**Cathepsin S (Ctss), Rattus norvegicus**

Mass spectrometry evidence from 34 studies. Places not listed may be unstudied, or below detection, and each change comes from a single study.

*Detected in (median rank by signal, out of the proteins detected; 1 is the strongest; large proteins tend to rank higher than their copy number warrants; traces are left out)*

- intestinal fluid: rank 68 of 480 (1 study)
- cerebrospinal fluid: rank 130 of 730 (2 studies, 49 to 220)
- NR8383 cells: rank 520 of 3700 (2 studies, 300 to 740)
- NR8383 macrophages: rank 430 of 1300 (1 study)
- frontal cortex: rank 1400 of 5800 (2 studies, 240 to 2500)
- thymus: rank 1100 of 3800 (1 study)
- colon: rank 830 of 1800 (1 study)
- lung: rank 2000 of 7600 (2 studies, 1800 to 2100)
- kidney: rank 2100 of 6200 (4 studies, 1300 to 3300)
- cerebral cortex: rank 1700 of 3900 (1 study)
- spleen: rank 1600 of 2600 (1 study)
- neurointermediate lobe of pituitary: rank 2700 of 7400 (2 studies, 2200 to 3100)
- liver: rank 2100 of 3500 (4 studies, 1200 to 3000)
- nucleus accumbens: rank 2900 of 5900 (2 studies, 2200 to 3600)
- spinal cord: rank 3200 of 5500 (4 studies, 1400 to 4400)
- hippocampus: rank 3600 of 6400 (4 studies, 2400 to 4600)
- brain: rank 3900 of 6100 (2 studies, 2700 to 5000)

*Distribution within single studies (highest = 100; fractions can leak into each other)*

- lung 100, kidney 53, testis 15

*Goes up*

- MCAO with 7 days reperfusion vs sham [right cerebral cortex of adult rats]: 2-fold (n=4)
- MCAO with 14 days reperfusion vs sham [right cerebral cortex of adult rats]: 1.8-fold (n=4)
- NHE6 knockout vs wild type [hippocampus of young (1.5-month-old) male rats]: 1.6-fold (n=7)
- NHE6 knockout vs wild type [hippocampus of 8.5-month-old male rats]: 2.5-fold (n=7)

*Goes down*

- angiotumoroid (tumor cells plus microvascular fragments) vs microvascular fragment spheroid [angiotumoroids of primary rat breast tumor cells co-cultured with adipose-derived microvascular fragments in low-attachment culture vs spheroids of rat adipose-derived microvascular fragments grown in low-attachment culture]: 7.4-fold (n=4)
- bile acid diet (1% w/w, 10 days) vs control diet [colonic epithelial cells isolated from male Wistar Munich rats]: 1.7-fold (n=5)

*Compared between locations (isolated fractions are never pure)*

- lung vs kidney [Rattus norvegicus]: 1.7-fold higher (n=4)
- testis vs liver, both fresh frozen [Rattus norvegicus]: 3.3-fold lower (n=4)